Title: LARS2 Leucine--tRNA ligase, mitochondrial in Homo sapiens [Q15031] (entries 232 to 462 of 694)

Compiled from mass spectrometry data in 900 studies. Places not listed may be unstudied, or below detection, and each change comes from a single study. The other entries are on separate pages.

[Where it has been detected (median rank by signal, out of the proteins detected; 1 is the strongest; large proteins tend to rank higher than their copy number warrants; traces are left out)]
  SET-2 cells  no. 2200 of 5900 (1 study)
  pluripotent stem cells  no. 2200 of 5600 (1 study)
  HCT116 cells  no. 2200 of 6000 (23 studies, middle half 1800 to 2800)
  LX-2 cells  no. 2500 of 7300 (2 studies, 2100 to 2900)
  heart  no. 1900 of 4200 (3 studies, 1800 to 2300)
  KMS-34 cells  no. 2000 of 4700 (1 study)
  AML cells  no. 2200 of 5800 (4 studies, 1000 to 3700)
  A549 cells (Homo sapiens with Influenza A virus)  no. 2700 of 8600 (3 studies, 2200 to 3600)
  OV81.2 cells  no. 2500 of 7200 (1 study)
  PC-3 and PC-3M cells  no. 1500 of 2600 (1 study)
  adrenal gland  no. 2400 of 6900 (2 studies, 1700 to 3100)
  H9 embryonic stem cells  no. 2000 of 4600 (1 study)
  PSN1 cells  no. 2800 of 8900 (1 study)
  liver spheroids  no. 2300 of 5900 (1 study)
  substantia nigra  no. 2100 of 5000 (2 studies, 1600 to 2600)
  HepAD38 cells  no. 2000 of 4400 (1 study)
  Hep3B2.1-7 cells  no. 2400 of 6600 (1 study)
  TT cells  no. 2700 of 8100 (1 study)
  gastric cancer cell lines  no. 2600 of 7500 (1 study)
  HFFF2 cells  no. 2400 of 6700 (1 study)
  iPSC-derived cardiomyocytes  no. 2300 of 6100 (6 studies, 1300 to 4400)
  cerebral cortex  no. 2200 of 5500 (4 studies, 2000 to 2700)
  A549 cells (Homo sapiens with Human adenovirus C serotype 5)  no. 2200 of 5600 (1 study)
  1321N1 cells  no. 3100 of 11000 (1 study)
  Kasumi-1 cells  no. 2000 of 4500 (3 studies, 2000 to 2200)
  Hs 578T cells  no. 2300 of 5600 (2 studies, 2200 to 2300)
  ML-2 cells  no. 2300 of 5800 (1 study)
  SD-1 cells  no. 2300 of 5700 (1 study)
  MCF7 and T47D cells  no. 2600 of 7400 (1 study)
  Merkel cell carcinoma xenograft tumor (Homo sapiens with Mus musculus)  no. 3100 of 11000 (1 study)
  foreskin fibroblasts  no. 2600 of 7200 (1 study)
  SIG-M5 cells  no. 2300 of 5800 (1 study)
  A431 cells  no. 2700 of 7900 (3 studies, 2200 to 3500)
  T24 cells  no. 2700 of 7700 (2 studies, 1900 to 3400)
  iPSC-derived astrocytes (Homo sapiens with JC polyomavirus)  no. 2600 of 7600 (1 study)
  skin  no. 2200 of 5000 (2 studies, 1600 to 2700)
  RPMI-8226 cells  no. 2400 of 6200 (2 studies, 2300 to 2500)
  NCI-H2030 cells  no. 2400 of 6200 (1 study)
  bone marrow plasma cells  no. 2200 of 4900 (2 studies, 1700 to 2600)
  NCI-H1568 cells  no. 2600 of 7200 (1 study)
  skin fibroblasts  no. 2300 of 5700 (3 studies, 1900 to 4400)
  Caco-2 cells  no. 2200 of 5200 (5 studies, 1700 to 2600)
  embryoid bodies  no. 2600 of 7200 (1 study)
  pericytes (Homo sapiens with Severe acute respiratory syndrome coronavirus 2)  no. 2500 of 6500 (1 study)
  interventricular septum  no. 2300 of 5400 (1 study)
  SKM-1 cells  no. 2400 of 6000 (1 study)
  EOL-1 cells  no. 2400 of 5900 (1 study)
  SCaBER cells  no. 2300 of 5400 (1 study)
  SF188 cells  no. 1600 of 2800 (1 study)
  HEL92.1.7 cells  no. 2400 of 5800 (1 study)
  pericytes (Homo sapiens with Human immunodeficiency virus 1 with Severe acute respiratory syndrome coronavirus 2)  no. 2500 of 6500 (1 study)
  AML blasts  no. 2400 of 5800 (2 studies, 2300 to 2400)
  A375 cells  no. 2400 of 6000 (13 studies, middle half 2200 to 2800)
  MOLM-13 cells  no. 2400 of 5800 (3 studies, 1900 to 3300)
  ovarian tumor  no. 2700 of 7300 (3 studies, 2300 to 3500)
  liver metastasis  no. 2600 of 7000 (1 study)
  SK-BR-3 cells  no. 2300 of 5600 (1 study)
  iPSC-derived podocytes  no. 1800 of 3400 (1 study)
  CHLA-266 cells  no. 1600 of 2700 (1 study)
  bone marrow mesenchymal stromal cells  no. 2400 of 5800 (1 study)
  hippocampal graft (Homo sapiens with Mus musculus)  no. 2800 of 7600 (1 study)
  patient-derived glioblastoma cells  no. 2000 of 4100 (1 study)
  intestine  no. 1600 of 2600 (1 study)
  U251 cells  no. 2600 of 6600 (2 studies, 2500 to 2700)
  Ramos cells  no. 2400 of 5500 (4 studies, 700 to 2700)
  DKFZ-BT40 cells  no. 2400 of 5600 (1 study)
  HLE-B3 cells  no. 2200 of 4600 (1 study)
  glioblastoma primary cells  no. 1800 of 3200 (1 study)
  Calu-3 cells (Homo sapiens with Severe acute respiratory syndrome coronavirus 2)  no. 2700 of 7400 (3 studies, 2000 to 2800)
  OCI-AML3 cells  no. 2300 of 5200 (2 studies, 2100 to 2500)
  Caco-2 cells (Homo sapiens with Severe acute respiratory syndrome coronavirus 2)  no. 2300 of 5100 (4 studies, 1400 to 2600)
  enteroids  no. 2500 of 6300 (1 study)
  Huh1 cells  no. 2400 of 5900 (2 studies, 2000 to 2900)
  astrocytes  no. 2400 of 5600 (1 study)
  HT-1080 cells  no. 2900 of 8200 (3 studies, 2200 to 3400)
  astrocytes (Homo sapiens with Human immunodeficiency virus 1 with Severe acute respiratory syndrome coronavirus 2)  no. 2400 of 5600 (1 study)
  low-grade serous ovarian cancer cells  no. 1900 of 3400 (1 study)
  urothelial tumoroids  no. 2000 of 3800 (1 study)
  mobilized peripheral blood CD34+ cells  no. 2900 of 8300 (1 study)
  SNU-423 cells  no. 2600 of 6600 (1 study)
  kidney endothelial cells  no. 3000 of 8500 (1 study)
  astrocytes (Homo sapiens with Severe acute respiratory syndrome coronavirus 2)  no. 2400 of 5600 (1 study)
  ChiPS4 cells  no. 2000 of 3900 (1 study)
  gingival fibroblasts (Homo sapiens with Human alphaherpesvirus 1)  no. 2300 of 5200 (1 study)
  pancreatic islets  no. 2500 of 5800 (2 studies, 2400 to 2500)
  exocrine pancreas parenchyma  no. 2500 of 5900 (1 study)
  DLD-1 cells  no. 2500 of 5600 (6 studies, 1900 to 3400)
  iPS cells  no. 2200 of 4300 (3 studies, 1700 to 2200)
  GAMG cells  no. 2700 of 7000 (2 studies, 2500 to 3000)
  OPM-2 cells  no. 3000 of 8100 (1 study)
  myocardium  no. 1800 of 2800 (1 study)
  MFM223 and MDA-MB-231 cells  no. 2700 of 6900 (1 study)
  THP-1 cells (Homo sapiens with Semliki Forest virus)  no. 2300 of 4900 (1 study)
  CD8+ CAR-T cells  no. 2600 of 6400 (1 study)
  monocyte-derived macrophages  no. 2500 of 5800 (5 studies, 2200 to 3500)
  BT40 cells  no. 2300 of 4600 (1 study)
  CD34+ hematopoietic stem/progenitor cells  no. 2800 of 7000 (1 study)
  cancer-associated fibroblasts  no. 2700 of 6700 (2 studies, 2600 to 2800)
  iPSC-derived myoblasts  no. 2500 of 5700 (1 study)
  SiHa cells (Homo sapiens with Human papillomavirus type 16)  no. 2100 of 3900 (1 study)
  neuroepithelial stem cells  no. 1900 of 3200 (1 study)
  T cells  no. 2400 of 5100 (3 studies, 2000 to 3300)
  keratinocytes  no. 2100 of 4000 (3 studies, 2100 to 2700)
  OECM-1 cells  no. 2700 of 6700 (1 study)
  A549 cells (Homo sapiens with Simian adenovirus Y25 with Severe acute respiratory syndrome coronavirus 2)  no. 2700 of 6400 (1 study)
  colon mucosa  no. 2200 of 4100 (2 studies, 1800 to 2500)
  ARPE-19 cells  no. 2700 of 6600 (2 studies, 2700 to 2800)
  brain endothelial cells  no. 3100 of 8500 (1 study)
  H1299 cells  no. 2900 of 7500 (2 studies, 1800 to 4000)
  H4 neuroglioma cells  no. 2000 of 3500 (1 study)
  aortic endothelial cells  no. 2700 of 6100 (2 studies, 2100 to 3200)
  hepatic progenitor cells  no. 2000 of 3400 (1 study)
  BLM cells  no. 3000 of 7700 (1 study)
  SKOV3-IP1 cells  no. 2700 of 6300 (1 study)
  soleus muscle  no. 2000 of 3600 (1 study)
  MCF-7 cells  no. 2800 of 6600 (17 studies, middle half 2400 to 3500)
  cardiac organoids  no. 2500 of 5200 (2 studies, 2000 to 3000)
  colorectal cancer organoids  no. 2700 of 6300 (2 studies, 1600 to 3900)
  hepatocytes  no. 2200 of 4300 (6 studies, 1800 to 3000)
  EA.hy926 cells  no. 3100 of 7900 (2 studies, 2100 to 4000)
  N/TERT keratinocytes  no. 2400 of 4700 (1 study)
  renal proximal tubular epithelial cells  no. 3000 of 7500 (1 study)
  UPMM3 cells  no. 2000 of 3200 (1 study)
  A549 cells  no. 2900 of 7100 (20 studies, middle half 2600 to 3200)
  SUM159PT cells  no. 2600 of 5600 (4 studies, 2000 to 3400)
  craniopharyngioma  no. 2100 of 3600 (1 study)
  renal proximal tubular epithelial cells (Homo sapiens with BK polyomavirus)  no. 3000 of 7500 (1 study)
  LPS141 cells  no. 2800 of 6600 (1 study)
  LS174T cells  no. 2400 of 4700 (2 studies)
  glioblastoma tumor  no. 1900 of 3100 (1 study)
  pelvis bone marrow  no. 2600 of 5500 (1 study)
  U2OS cells  no. 2800 of 6500 (14 studies, middle half 2200 to 3100)
  MRC-5 cells  no. 2700 of 5900 (1 study)
  cardiac microtissue  no. 2000 of 3300 (1 study)
  synovial fibroblasts  no. 2700 of 6000 (1 study)
  HCT-15 cells  no. 2600 of 5400 (1 study)
  peripheral blood leukemia cells  no. 2600 of 5600 (3 studies, 2500 to 2700)
  MRC-5 cells (Homo sapiens with Simian adenovirus Y25 with Severe acute respiratory syndrome coronavirus 2)  no. 2700 of 5900 (1 study)
  KM12 cells  no. 2600 of 5500 (2 studies, 860 to 4300)
  THP-1 macrophages  no. 2600 of 5600 (4 studies, 1300 to 3400)
  peripheral blood AML blasts  no. 2600 of 5500 (1 study)
  olfactory bulb  no. 2000 of 3300 (1 study)
  premotor cortex  no. 2100 of 3700 (1 study)
  H1792 cells  no. 1900 of 2900 (1 study)
  HPNE cells  no. 2500 of 4900 (1 study)
  frontal cortex  no. 2500 of 5100 (2 studies, 1800 to 3200)
  primary hepatocytes  no. 2600 of 5400 (2 studies, 2100 to 3000)
  prostate cancer cells  no. 3200 of 8400 (2 studies, 2500 to 4000)
  IGROV1 cells  no. 2600 of 5200 (1 study)
  cerebellum  no. 2200 of 3700 (3 studies, 1200 to 2300)
  Ewing sarcoma cells  no. 3000 of 7300 (1 study)
  PeTa cells  no. 2200 of 3700 (1 study)
  HT-29 cells  no. 3100 of 7500 (5 studies, 2000 to 3900)
  hippocampus  no. 2300 of 4200 (3 studies, 1600 to 2400)
  Mono-Mac-6 cells  no. 2800 of 6000 (1 study)
  iPSC-derived microglia  no. 2900 of 6700 (2 studies, 2700 to 3200)
  TEX cells  no. 2900 of 6800 (1 study)
  MKL-1 cells (Homo sapiens with Merkel cell polyomavirus)  no. 2300 of 3900 (1 study)
  QH cells  no. 2100 of 3500 (1 study)
  IMR-90 cells  no. 3100 of 7500 (1 study)
  urothelial cells (Homo sapiens with BK polyomavirus)  no. 3100 of 7500 (1 study)
  HEK293 Flp-In cells  no. 3300 of 8400 (1 study)
  CD4+ CAR-T cells  no. 2600 of 5100 (1 study)
  lung endothelial cells  no. 3400 of 8500 (1 study)
  HFF-1 cells (Homo sapiens with Human betaherpesvirus 5)  no. 2600 of 5100 (1 study)
  telencephalic organoids  no. 2800 of 5900 (1 study)
  MDA-MB-468 cells  no. 3000 of 6700 (3 studies, 2800 to 3200)
  lung  no. 3100 of 7300 (4 studies, 2700 to 6000)
  VL-17A cells  no. 2900 of 6100 (1 study)
  organotypic epidermis  no. 3000 of 6700 (1 study)
  rectal cancer  no. 2300 of 4000 (1 study)
  A1847 cells  no. 2400 of 4400 (1 study)
  intestinal epithelial cell monolayers  no. 2700 of 5500 (1 study)
  DU145 cells  no. 2900 of 6200 (2 studies, 2400 to 3400)
  brain microvascular endothelial cells  no. 2600 of 5100 (4 studies, 2400 to 4000)
  HFFF-TERT fibroblasts  no. 3100 of 6900 (2 studies, 2800 to 3300)
  exocrine pancreas  no. 3000 of 6700 (1 study)
  urothelial cells  no. 3200 of 7500 (1 study)
  granulosa cells  no. 2700 of 5200 (2 studies, 2500 to 2900)
  nasal epithelium ALI culture  no. 2400 of 4300 (1 study)
  OCI-AML5 cells  no. 2800 of 5900 (1 study)
  hTERT RPE-1 cells  no. 3300 of 7800 (2 studies, 2200 to 4400)
  MUTZ-3 cells  no. 2400 of 4200 (1 study)
  A549 cells (Homo sapiens with Severe acute respiratory syndrome coronavirus 2)  no. 2900 of 6000 (2 studies, 2600 to 3100)
  liver  no. 2600 of 5000 (10 studies, middle half 1900 to 3000)
  UPMM2 cells  no. 2000 of 3000 (1 study)
  esophagus  no. 2900 of 5900 (2 studies, 2600 to 3200)
  A673 cells  no. 3000 of 6300 (1 study)
  MV4-11 cells  no. 3100 of 7000 (4 studies, 3000 to 3200)
  HFFF-TERT fibroblasts (Homo sapiens with Vaccinia virus)  no. 3100 of 6900 (2 studies, 3000 to 3300)
  HD-MB03 cells  no. 2500 of 4300 (2 studies, 1900 to 3000)
  placenta barrier model  no. 3100 of 7000 (1 study)
  PEER cells  no. 2200 of 3400 (1 study)
  AGS cells  no. 2700 of 5300 (3 studies, 2500 to 2800)
  A549-ACE2 cells (Homo sapiens with Severe acute respiratory syndrome-related coronavirus)  no. 2600 of 4800 (1 study)
  cultured adipocytes  no. 2900 of 6000 (1 study)
  CuFi-5 cells  no. 2300 of 3700 (1 study)
  liver sinusoidal endothelial cells  no. 3100 of 6800 (1 study)
  mesenchymal stem cells  no. 3100 of 6900 (2 studies, 2300 to 4000)
  HUVEC  no. 3500 of 8500 (3 studies, 2800 to 3800)
  HFF-1 cells  no. 3200 of 7200 (2 studies, 2700 to 3800)
  double-positive cells  no. 2900 of 5800 (1 study)
  temporal lobe  no. 2300 of 3800 (1 study)
  RPE1 cells  no. 2600 of 4600 (3 studies, 1300 to 3100)
  neurons  no. 2900 of 5800 (1 study)
  naive T cells  no. 2800 of 5400 (1 study)
  iPSC-derived endothelial cells  no. 3100 of 6700 (1 study)
  A549 cells (Homo sapiens with Influenza B virus)  no. 2800 of 5300 (1 study)
  SW48 cells  no. 2200 of 3400 (1 study)
  lentoid bodies  no. 3600 of 8700 (1 study)
  nasal epithelium ALI culture (Homo sapiens with Severe acute respiratory syndrome coronavirus 2)  no. 2500 of 4300 (1 study)
  pancreas  no. 3000 of 6200 (3 studies, 2800 to 3000)
  HEK293A cells  no. 2500 of 4400 (1 study)
  ovarian carcinoma  no. 2600 of 4400 (1 study)
  JHOC-5 cells  no. 3200 of 6900 (2 studies, 2900 to 3500)
  QBI-293 cells  no. 3200 of 7000 (1 study)
  HaCaT cells  no. 3500 of 8400 (3 studies, 3300 to 3600)
  liver endothelial cells  no. 3600 of 8400 (1 study)
  skeletal muscle  no. 2600 of 4700 (3 studies, 460 to 3000)
  AsPC-1 cells  no. 3200 of 6700 (1 study)
  blood platelets  no. 2500 of 4100 (1 study)
  colon cancer cells  no. 3000 of 6100 (1 study)
  Capan-2 cells  no. 2700 of 4900 (1 study)
  Huh7 xenograft tumor (Homo sapiens with Mus musculus)  no. 2600 of 4400 (1 study)
  CD34+ bone marrow cells  no. 2500 of 4100 (1 study)
  OMM2.5 cells  no. 2300 of 3400 (1 study)
  hepatocyte spheroids  no. 2400 of 3700 (1 study)
  meibomian gland carcinoma cells  no. 2400 of 3800 (1 study)
  SK-MEL-147 cells  no. 3500 of 8000 (1 study)
  SEM cells  no. 3600 of 8100 (1 study)
  right atrial appendage  no. 2500 of 3900 (1 study)